Title: Ubiquitin-like domain-containing protein (LOC100780421), Glycine max [I1LI99]

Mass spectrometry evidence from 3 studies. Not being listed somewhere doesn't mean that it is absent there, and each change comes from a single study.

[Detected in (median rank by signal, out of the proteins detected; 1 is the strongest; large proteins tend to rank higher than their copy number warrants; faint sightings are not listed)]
radicle; rank 960 of 3100 (1 study)
leaf; rank 2700 of 7200 (1 study)
alternative protein food; rank 2600 of 4300 (1 study)